Sus scrofa SPRYD4 – SPRY domain containing 4 [I3L9T3]

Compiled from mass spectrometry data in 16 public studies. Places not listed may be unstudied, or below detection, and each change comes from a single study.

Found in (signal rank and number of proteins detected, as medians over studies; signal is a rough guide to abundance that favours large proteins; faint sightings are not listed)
  anterior pituitary cells  #1200 of 6400 (1 study)
  heart left ventricle  #1100 of 3500 (1 study)
  liver  #1400 of 5600 (1 study)
  left atrium  #1800 of 5200 (1 study)
  right ventricle  #1900 of 5000 (1 study)
  heart  #1300 of 2400 (1 study)
  right atrium  #2000 of 5200 (1 study)
  skeletal muscle  #1600 of 3000 (1 study)
  pancreas  #2400 of 6500 (2 studies, 2100 to 2600)
  left ventricle  #2100 of 5000 (1 study)
  kidney  #1800 of 3300 (1 study)
  caudate nucleus  #2200 of 5100 (1 study)
  pituitary gland  #2900 of 6400 (1 study)
  pancreatic ductal organoids  #3500 of 8300 (1 study)
  longissimus dorsi muscle  #2900 of 5100 (1 study)
  lung  #2900 of 4600 (1 study)
  endometrium  #3100 of 5100 (1 study)
  lung  #4100 of 6100 (1 study)

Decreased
  Duchenne muscular dystrophy model (DMD exon 52 deletion) vs wild type, in skeletal muscle (tibialis cranialis) of 3.5-month-old pigs: 2x (n=3)